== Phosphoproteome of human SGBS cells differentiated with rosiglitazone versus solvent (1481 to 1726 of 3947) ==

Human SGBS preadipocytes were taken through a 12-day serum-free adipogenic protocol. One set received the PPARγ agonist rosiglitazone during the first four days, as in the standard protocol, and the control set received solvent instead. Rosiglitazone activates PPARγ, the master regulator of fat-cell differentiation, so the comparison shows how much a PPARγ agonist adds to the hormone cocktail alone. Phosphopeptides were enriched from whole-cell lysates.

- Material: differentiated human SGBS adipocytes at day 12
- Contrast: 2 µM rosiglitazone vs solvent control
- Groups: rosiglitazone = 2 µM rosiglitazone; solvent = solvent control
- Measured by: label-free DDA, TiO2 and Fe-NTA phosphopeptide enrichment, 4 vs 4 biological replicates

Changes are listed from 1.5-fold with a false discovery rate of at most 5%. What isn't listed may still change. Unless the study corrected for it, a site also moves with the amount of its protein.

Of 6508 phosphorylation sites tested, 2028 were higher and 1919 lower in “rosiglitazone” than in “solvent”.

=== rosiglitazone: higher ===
symbol	residue	protein_id	protein	fold_change	consistent_replicates
CAST	S237	P20810	Calpastatin	5.1-fold	4/4
ZMYM3	S263 and/or S267	Q14202	Zinc finger MYM-type protein 3	5.1-fold	4/4
PRUNE2	S2211	Q8WUY3	Protein prune homolog 2	5.1-fold	4/4
PI4KB	S511	Q9UBF8	Phosphatidylinositol 4-kinase beta	5.1-fold	4/4
ANK2	S3793	Q01484	Ankyrin-2	5.1-fold	4/4
LIMA1	S704	Q9UHB6	LIM domain and actin-binding protein 1	5.1-fold	4/4
CLMN	S835	Q96JQ2	Calmin	5.1-fold	3/3
PRKAB2	S108	O43741	5'-AMP-activated protein kinase subunit beta-2	5.1-fold	4/4
PLIN1	S126	O60240	Perilipin-1	5.1-fold	4/4
CDC42EP4	S105	Q9H3Q1	Cdc42 effector protein 4	5.1-fold	4/4
SCD	S198	O00767	Stearoyl-CoA desaturase	5.1-fold	4/4
AHNAK	T5824	Q09666	Neuroblast differentiation-associated protein AHNAK	5.1-fold	4/4
TP53BP1	S294	Q12888	TP53-binding protein 1	5.1-fold	4/4
BTF3	S30	P20290	Transcription factor BTF3	5-fold	4/4
AKAP17A	S537	Q02040	A-kinase anchor protein 17A	5-fold	4/4
HTATSF1	S702	O43719	17S U2 SnRNP complex component HTATSF1	5-fold	4/4
HDAC3	S424	O15379	Histone deacetylase 3	5-fold	4/4
LARP4	S673	Q71RC2	La-related protein 4	5-fold	4/4
EHBP1	S787	Q8NDI1	EH domain-binding protein 1	5-fold	4/4
GSK3B	T390	P49841	Glycogen synthase kinase-3 beta	5-fold	4/4
KANK1	S881	Q14678	KN motif and ankyrin repeat domain-containing protein 1	4.9-fold	4/4
TSC22D4	S62	Q9Y3Q8	TSC22 domain family protein 4	4.9-fold	3/3
MB21D2	S433	Q8IYB1	Nucleotidyltransferase MB21D2	4.9-fold	4/4
LIMA1	S726	Q9UHB6	LIM domain and actin-binding protein 1	4.9-fold	4/4
RMDN3	S212	Q96TC7	Regulator of microtubule dynamics protein 3	4.9-fold	4/4
KIF1B	S1487	O60333	Kinesin-like protein KIF1B	4.9-fold	4/4
RBM25	S677	P49756	RNA-binding protein 25	4.9-fold	4/4
MFAP1	S118	P55081	Microfibrillar-associated protein 1	4.9-fold	4/4
MAP4K4	T319	O95819	Mitogen-activated protein kinase kinase kinase kinase 4	4.9-fold	4/4
SEPTIN7	T426	Q16181	Septin-7	4.9-fold	4/4
CRKL	S112	P46109	Crk-like protein	4.9-fold	4/4
AAK1	T606	Q2M2I8	AP2-associated protein kinase 1	4.9-fold	4/4
SYNM	T1094 and/or S1100	O15061	Synemin	4.9-fold	4/4
ABLIM3	S373	O94929	Actin-binding LIM protein 3	4.9-fold	4/4
FAM171A2	S789	A8MVW0	Protein FAM171A2	4.9-fold	4/4
HERC2	S2928	O95714	E3 ubiquitin-protein ligase HERC2	4.9-fold	4/4
BCKDK	S31	O14874	Branched-chain alpha-ketoacid dehydrogenase kinase	4.8-fold	4/4
HTT	S417	P42858	Huntingtin	4.8-fold	4/4
MTX3	S284	Q5HYI7	Metaxin-3	4.8-fold	4/4
PRKAR2A	S58	P13861	cAMP-dependent protein kinase type II-alpha regulatory subunit	4.8-fold	4/4
RBMX	S88	P38159	RNA-binding motif protein, X chromosome	4.8-fold	4/4
SEPTIN7	S424	Q16181	Septin-7	4.8-fold	4/4
EPB41L1	S510	Q9H4G0	Band 4.1-like protein 1	4.8-fold	4/4
TPD52L1	S149	Q16890	Tumor protein D53	4.8-fold	4/4
LSM14A	T194	Q8ND56	Protein LSM14 homolog A	4.8-fold	4/4
TVP23C	S14	Q96ET8	Golgi apparatus membrane protein TVP23 homolog C	4.7-fold	4/4
RAVER1	T463	Q8IY67	Ribonucleoprotein PTB-binding 1	4.7-fold	4/4
NF1	S2523	P21359	Neurofibromin	4.7-fold	4/4
ALS2	S1464	Q96Q42	Alsin	4.7-fold	4/4
ITPRID2	S668	P28290	Protein ITPRID2	4.7-fold	4/4
ANAPC4	S777	Q9UJX5	Anaphase-promoting complex subunit 4	4.7-fold	4/4
DOCK11	S1237	Q5JSL3	Dedicator of cytokinesis protein 11	4.7-fold	4/4
DCAF1	S1000	Q9Y4B6	DDB1- and CUL4-associated factor 1	4.7-fold	4/4
MTSS2	S612	Q765P7	Protein MTSS 2	4.7-fold	4/4
GAPVD1	S761	Q14C86	GTPase-activating protein and VPS9 domain-containing protein 1	4.7-fold	4/4
FUNDC1	S17	Q8IVP5	FUN14 domain-containing protein 1	4.7-fold	4/4
STRIP1	S59	Q5VSL9	Striatin-interacting protein 1	4.7-fold	4/4
TBC1D9B	S411	Q66K14	TBC1 domain family member 9B	4.7-fold	4/4
RALY	T298	Q9UKM9	RNA-binding protein Raly	4.7-fold	4/4
CRTC3	S62	Q6UUV7	CREB-regulated transcription coactivator 3	4.7-fold	4/4
AFF4	S694	Q9UHB7	AF4/FMR2 family member 4	4.7-fold	4/4
P3H1	S706	Q32P28	Prolyl 3-hydroxylase 1	4.6-fold	4/4
HEPACAM	S350	Q14CZ8	Hepatic and glial cell adhesion molecule	4.6-fold	4/4
HSP90AB1	S226	P08238	Heat shock protein HSP 90-beta	4.6-fold	4/4
PHLDB1	S461	Q86UU1	Pleckstrin homology-like domain family B member 1	4.6-fold	4/4
ACBD3	S47	Q9H3P7	Golgi resident protein GCP60	4.6-fold	4/4
HBS1L	S33	Q9Y450	HBS1-like protein	4.6-fold	4/4
N4BP1	S288	O75113	NEDD4-binding protein 1	4.6-fold	4/4
PRR5	T257	P85299	Proline-rich protein 5	4.6-fold	4/4
CDC42EP4	S18	Q9H3Q1	Cdc42 effector protein 4	4.6-fold	4/4
ANK2	S898 and/or S901	Q01484	Ankyrin-2	4.6-fold	4/4
TMX1	S270	Q9H3N1	Thioredoxin-related transmembrane protein 1	4.6-fold	4/4
EIF4G3	S232	O43432	Eukaryotic translation initiation factor 4 gamma 3	4.6-fold	4/4
SHC1	S139	P29353	SHC-transforming protein 1	4.6-fold	4/4
APC	S780	P25054	Adenomatous polyposis coli protein	4.5-fold	4/4
MYEF2	S17	Q9P2K5	Myelin expression factor 2	4.5-fold	4/4
MAP4K4	S326	O95819	Mitogen-activated protein kinase kinase kinase kinase 4	4.5-fold	4/4
MAP4K4	S324	O95819	Mitogen-activated protein kinase kinase kinase kinase 4	4.5-fold	4/4
PARD3	T965	Q8TEW0	Partitioning defective 3 homolog	4.5-fold	4/4
EPB41L1	S441	Q9H4G0	Band 4.1-like protein 1	4.5-fold	4/4
BORCS6	S168	Q96GS4	BLOC-1-related complex subunit 6	4.5-fold	4/4
RRAGC	T96	Q9HB90	Ras-related GTP-binding protein C	4.5-fold	4/4
BZW2	S412 and/or S414	Q9Y6E2	eIF5-mimic protein 1	4.5-fold	4/4
UTRN	S295	P46939	Utrophin	4.5-fold	4/4
DOCK7	S898	Q96N67	Dedicator of cytokinesis protein 7	4.5-fold	4/4
RGCC	S89	Q9H4X1	Regulator of cell cycle RGCC	4.5-fold	4/4
LMNA	S301	P02545	Prelamin-A/C	4.5-fold	4/4
SYNM	S1049	O15061	Synemin	4.5-fold	4/4
LRCH3	S419	Q96II8	DISP complex protein LRCH3	4.5-fold	4/4
MAP1A	S1776	P78559	Microtubule-associated protein 1A	4.4-fold	4/4
MAP1A	S900	P78559	Microtubule-associated protein 1A	4.4-fold	4/4
AMFR	S522	Q9UKV5	E3 ubiquitin-protein ligase AMFR	4.4-fold	4/4
ABI1	S323	Q8IZP0	Abl interactor 1	4.4-fold	4/4
GAB2	S405	Q9UQC2	GRB2-associated-binding protein 2	4.4-fold	4/4
RETSAT	S484	Q6NUM9	All-trans-retinol 13,14-reductase	4.4-fold	4/4
MFAP1	S116	P55081	Microfibrillar-associated protein 1	4.4-fold	4/4
PARVA	S14	Q9NVD7	Alpha-parvin	4.4-fold	4/4
SZT2	T1815 and/or S1819	Q5T011	KICSTOR complex protein SZT2	4.4-fold	4/4
SZT2	S1825	Q5T011	KICSTOR complex protein SZT2	4.4-fold	4/4
HSPB1	S82	P04792	Heat shock protein beta-1	4.4-fold	4/4
LSM14A	S192	Q8ND56	Protein LSM14 homolog A	4.4-fold	4/4
ME1	S219	P48163	NADP-dependent malic enzyme	4.4-fold	4/4
PABPN1	S150	Q86U42	Polyadenylate-binding protein 2	4.3-fold	4/4
EHBP1	T694	Q8NDI1	EH domain-binding protein 1	4.3-fold	4/4
DAB2IP	S978	Q5VWQ8	Disabled homolog 2-interacting protein	4.3-fold	4/4
TJP2	S1159	Q9UDY2	Tight junction protein 2	4.3-fold	4/4
POLR3E	S503	Q9NVU0	DNA-directed RNA polymerase III subunit RPC5	4.3-fold	4/4
ATN1	S632	P54259	Atrophin-1	4.3-fold	4/4
KDM4A	S523	O75164	Lysine-specific demethylase 4A	4.3-fold	2/2
NAP1L4	S125	Q99733	Nucleosome assembly protein 1-like 4	4.3-fold	4/4
PDHA1	S293	P08559	Pyruvate dehydrogenase E1 component subunit alpha, somatic form, mitochondrial	4.3-fold	4/4
DCAF8	S99	Q5TAQ9	DDB1- and CUL4-associated factor 8	4.3-fold	4/4
LPIN1	S162	Q14693	Phosphatidate phosphatase LPIN1	4.2-fold	4/4
PDHA1	S300	P08559	Pyruvate dehydrogenase E1 component subunit alpha, somatic form, mitochondrial	4.2-fold	4/4
TBC1D10B	S687	Q4KMP7	TBC1 domain family member 10B	4.2-fold	4/4
GSK3B	T392	P49841	Glycogen synthase kinase-3 beta	4.2-fold	4/4
EEF1B2	T87	P24534	Elongation factor 1-beta	4.2-fold	4/4
SH3KBP1	S230	Q96B97	SH3 domain-containing kinase-binding protein 1	4.2-fold	4/4
FAM53B	S266 and/or S268	Q14153	Protein FAM53B	4.2-fold	4/4
PRKRA	S22	O75569	Interferon-inducible double-stranded RNA-dependent protein kinase activator A	4.2-fold	4/4
MAP4K4	S900	O95819	Mitogen-activated protein kinase kinase kinase kinase 4	4.2-fold	4/4
RABL6	S492 and/or T496	Q3YEC7	Rab-like protein 6	4.2-fold	4/4
TMOD3	S25	Q9NYL9	Tropomodulin-3	4.2-fold	4/4

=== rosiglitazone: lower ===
symbol	site	accession	name	fold_change	consistent_replicates
NDRG3	S327	Q9UGV2	Protein NDRG3	3.7-fold	3/3
PPL	S1657	O60437	Periplakin	3.7-fold	4/4
RSF1	T594	Q96T23	Remodeling and spacing factor 1	3.7-fold	2/2
NOTCH2	S1845	Q04721	Neurogenic locus notch homolog protein 2	3.7-fold	3/3
KRT18	S60	P05783	Keratin, type I cytoskeletal 18	3.7-fold	4/4
AHNAK	S5731	Q09666	Neuroblast differentiation-associated protein AHNAK	3.7-fold	4/4
FYN	S21	P06241	Tyrosine-protein kinase Fyn	3.7-fold	4/4
IFI16	S153	Q16666	Gamma-interferon-inducible protein 16	3.7-fold	4/4
JCAD	S915	Q9P266	Junctional cadherin 5-associated protein	3.7-fold	4/4
RPS6	S242	P62753	Small ribosomal subunit protein eS6	3.7-fold	4/4
MAP1B	S1389	P46821	Microtubule-associated protein 1B	3.7-fold	4/4
LIMCH1	S231	Q9UPQ0	LIM and calponin homology domains-containing protein 1	3.7-fold	4/4
YBX3	S79	P16989	Y-box-binding protein 3	3.7-fold	3/3
LIMCH1	S493	Q9UPQ0	LIM and calponin homology domains-containing protein 1	3.7-fold	3/3
AHNAK	T4564	Q09666	Neuroblast differentiation-associated protein AHNAK	3.7-fold	4/4
PTPN21	S658	Q16825	Tyrosine-protein phosphatase non-receptor type 21	3.7-fold	3/3
DCBLD1	S635	Q8N8Z6	Discoidin, CUB and LCCL domain-containing protein 1	3.7-fold	4/4
U2SURP	S67	O15042	U2 snRNP-associated SURP motif-containing protein	3.7-fold	4/4
KIRREL1	T558	Q96J84	Kin of IRRE-like protein 1	3.7-fold	3/3
DEPTOR	S291	Q8TB45	DEP domain-containing mTOR-interacting protein	3.6-fold	3/3
TLN1	T144	Q9Y490	Talin-1	3.6-fold	4/4
NDRG1	S330	Q92597	Protein NDRG1	3.6-fold	4/4
OSBPL5	S12	Q9H0X9	Oxysterol-binding protein-related protein 5	3.6-fold	4/4
CASKIN2	S403	Q8WXE0	Caskin-2	3.6-fold	3/3
MICALL2	S649 and/or S658 and/or S660	Q8IY33	MICAL-like protein 2	3.6-fold	4/4
TGFB1I1	T188	O43294	Transforming growth factor beta-1-induced transcript 1 protein	3.6-fold	4/4
SNTB2	S95	Q13425	Beta-2-syntrophin	3.6-fold	3/3
CDC42EP3	S89	Q9UKI2	Cdc42 effector protein 3	3.6-fold	4/4
ARHGAP29	S1185 and/or S1187	Q52LW3	Rho GTPase-activating protein 29	3.6-fold	4/4
RSF1	T1305	Q96T23	Remodeling and spacing factor 1	3.6-fold	4/4
MYH9	S1943	P35579	Myosin-9	3.6-fold	4/4
PPP1R14A	S136	Q96A00	Protein phosphatase 1 regulatory subunit 14A	3.6-fold	4/4
TP53BP1	S1216 and/or S1219	Q12888	TP53-binding protein 1	3.6-fold	4/4
PML	S403	P29590	Protein PML	3.6-fold	4/4
MAP1B	S1298	P46821	Microtubule-associated protein 1B	3.6-fold	4/4
ABLIM1	S431	O14639	Actin-binding LIM protein 1	3.6-fold	4/4
MAP1B	S1312	P46821	Microtubule-associated protein 1B	3.6-fold	4/4
FAM83B	S766	Q5T0W9	Protein FAM83B	3.6-fold	4/4
SH3BP5L	S350	Q7L8J4	SH3 domain-binding protein 5-like	3.6-fold	3/3
DDX21	S121	Q9NR30	Nucleolar RNA helicase 2	3.6-fold	4/4
AKAP12	S783	Q02952	A-kinase anchor protein 12	3.6-fold	3/3
SETD2	S744	Q9BYW2	Histone-lysine N-methyltransferase SETD2	3.5-fold	4/4
JCAD	S911	Q9P266	Junctional cadherin 5-associated protein	3.5-fold	4/4
MAP1B	S1322	P46821	Microtubule-associated protein 1B	3.5-fold	4/4
ATP2B1	S1139 and/or S1140	P20020	Plasma membrane calcium-transporting ATPase 1	3.5-fold	4/4
NOL9	S487 and/or T492	Q5SY16	Polynucleotide 5'-hydroxyl-kinase NOL9	3.5-fold	4/4
LMOD1	S512	P29536	Leiomodin-1	3.5-fold	4/4
DNAJC1	S479 and/or S480	Q96KC8	DnaJ homolog subfamily C member 1	3.5-fold	4/4
PI4KA	S230	P42356	Phosphatidylinositol 4-kinase alpha	3.5-fold	4/4
TCEAL3	S121	Q969E4	Transcription elongation factor A protein-like 3	3.5-fold	4/4
EPB41L2	S598	O43491	Band 4.1-like protein 2	3.5-fold	4/4
PEAK1	S1217	Q9H792	Inactive tyrosine-protein kinase PEAK1	3.5-fold	4/4
EVA1B	T94	Q9NVM1	Protein eva-1 homolog B	3.5-fold	2/2
AHNAK	T4100	Q09666	Neuroblast differentiation-associated protein AHNAK	3.5-fold	4/4
PEAK1	T1151	Q9H792	Inactive tyrosine-protein kinase PEAK1	3.5-fold	4/4
MPRIP	S294	Q6WCQ1	Myosin phosphatase Rho-interacting protein	3.5-fold	4/4
RAI14	S667	Q9P0K7	Ankycorbin	3.5-fold	4/4
TOR1AIP1	S156	Q5JTV8	Torsin-1A-interacting protein 1	3.5-fold	4/4
SASH1	S137	O94885	SAM and SH3 domain-containing protein 1	3.5-fold	4/4
VIM	T436	P08670	Vimentin	3.5-fold	4/4
MAP1B	T1864	P46821	Microtubule-associated protein 1B	3.5-fold	4/4
DBN1	S341	Q16643	Drebrin	3.5-fold	4/4
SRRM2	S994	Q9UQ35	Serine/arginine repetitive matrix protein 2	3.5-fold	4/4
PPFIBP1	S37	Q86W92	Liprin-beta-1	3.5-fold	3/3
JCAD	S770	Q9P266	Junctional cadherin 5-associated protein	3.5-fold	4/4
RAB12	S21	Q6IQ22	Ras-related protein Rab-12	3.5-fold	3/3
GFPT2	S245	O94808	Glutamine--fructose-6-phosphate aminotransferase [isomerizing] 2	3.5-fold	4/4
NEXN	S80	Q0ZGT2	Nexilin	3.5-fold	4/4
LMNA	S616	P02545	Prelamin-A/C	3.5-fold	4/4
PALM	T141	O75781	Paralemmin-1	3.5-fold	4/4
DPYSL3	S522	Q14195	Dihydropyrimidinase-related protein 3	3.4-fold	4/4
TGFBR2	S553	P37173	TGF-beta receptor type-2	3.4-fold	4/4
PTPN1	S50	P18031	Tyrosine-protein phosphatase non-receptor type 1	3.4-fold	4/4
MICAL1	S617	Q8TDZ2	[F-actin]-monooxygenase MICAL1	3.4-fold	2/2
NCBP1	T21	Q09161	Nuclear cap-binding protein subunit 1	3.4-fold	4/4
SYNPO2	T606	Q9UMS6	Synaptopodin-2	3.4-fold	4/4
TGOLN2	T302	O43493	Trans-Golgi network integral membrane protein 2	3.4-fold	4/4
AFAP1L1	S329	Q8TED9	Actin filament-associated protein 1-like 1	3.4-fold	3/3
SRRM2	S1923	Q9UQ35	Serine/arginine repetitive matrix protein 2	3.4-fold	3/3
SRGAP1	S1030 and/or S1032	Q7Z6B7	SLIT-ROBO Rho GTPase-activating protein 1	3.4-fold	4/4
LIMCH1	S875	Q9UPQ0	LIM and calponin homology domains-containing protein 1	3.4-fold	4/4
ATP2B1	S1155	P20020	Plasma membrane calcium-transporting ATPase 1	3.4-fold	4/4
EEF1D	S70	P29692	Elongation factor 1-delta	3.4-fold	4/4
JCAD	S755	Q9P266	Junctional cadherin 5-associated protein	3.4-fold	4/4
ERRFI1	S251	Q9UJM3	ERBB receptor feedback inhibitor 1	3.4-fold	4/4
EML4	T899	Q9HC35	Echinoderm microtubule-associated protein-like 4	3.4-fold	4/4
IRS2	S518	Q9Y4H2	Insulin receptor substrate 2	3.4-fold	4/4
IRS2	S515	Q9Y4H2	Insulin receptor substrate 2	3.4-fold	4/4
MAP1B	T1302	P46821	Microtubule-associated protein 1B	3.4-fold	4/4
TCOF1	S583	Q13428	Treacle protein	3.4-fold	4/4
NUMB	S438	P49757	Protein numb homolog	3.4-fold	4/4
MAP1B	T1853	P46821	Microtubule-associated protein 1B	3.4-fold	4/4
MAP1B	T2095	P46821	Microtubule-associated protein 1B	3.4-fold	4/4
LMO7	S1586	Q8WWI1	LIM domain only protein 7	3.4-fold	4/4
SLC9A1	S788	P19634	Sodium/hydrogen exchanger 1	3.4-fold	4/4
KANK2	T176	Q63ZY3	KN motif and ankyrin repeat domain-containing protein 2	3.4-fold	4/4
TRIP10	S298 and/or T302	Q15642	Cdc42-interacting protein 4	3.4-fold	4/4
TRIP10	S304	Q15642	Cdc42-interacting protein 4	3.4-fold	4/4
MACF1	S317	O94854	Microtubule-actin cross-linking factor 1, isoforms 6/7	3.4-fold	3/3
MAP4	S358	P27816	Microtubule-associated protein 4	3.4-fold	4/4
IFI16	T105	Q16666	Gamma-interferon-inducible protein 16	3.4-fold	4/4
CTNND1	S320	O60716	Catenin delta-1	3.3-fold	2/2
IRS2	S1149	Q9Y4H2	Insulin receptor substrate 2	3.3-fold	4/4
SRRM2	T848	Q9UQ35	Serine/arginine repetitive matrix protein 2	3.3-fold	4/4
MAP1B	S614	P46821	Microtubule-associated protein 1B	3.3-fold	4/4
ZYX	S267	Q15942	Zyxin	3.3-fold	4/4
MAP4K4	S696	O95819	Mitogen-activated protein kinase kinase kinase kinase 4	3.3-fold	4/4
PTPN14	S642	Q15678	Tyrosine-protein phosphatase non-receptor type 14	3.3-fold	4/4
ZBTB7A	S341	O95365	Zinc finger and BTB domain-containing protein 7A	3.3-fold	4/4
SASH1	T830	O94885	SAM and SH3 domain-containing protein 1	3.3-fold	3/3
IRS2	S1162	Q9Y4H2	Insulin receptor substrate 2	3.3-fold	4/4
PXN	S137	P49023	Paxillin	3.3-fold	4/4
ZYX	S303	Q15942	Zyxin	3.3-fold	4/4
CCAR2	S681	Q8N163	Cell cycle and apoptosis regulator protein 2	3.3-fold	4/4
NSFL1C	S140	Q9UNZ2	NSFL1 cofactor p47	3.3-fold	4/4
PTPN12	S673	Q05209	Tyrosine-protein phosphatase non-receptor type 12	3.3-fold	4/4
PARD3	S201	Q8TEW0	Partitioning defective 3 homolog	3.3-fold	3/3
KCTD12	S187	Q96CX2	BTB/POZ domain-containing protein KCTD12	3.3-fold	4/4
CEP89	S40 and/or S44	Q96ST8	Centrosomal protein of 89 kDa	3.3-fold	4/4
DAB2	S394	P98082	Disabled homolog 2	3.3-fold	2/2
MYH9	S1114	P35579	Myosin-9	3.2-fold	3/3
NIBAN1	T584 and/or S592 and/or S596	Q9BZQ8	Protein Niban 1	3.2-fold	3/3
PCDH9	T954	Q9HC56	Protocadherin-9	3.2-fold	4/4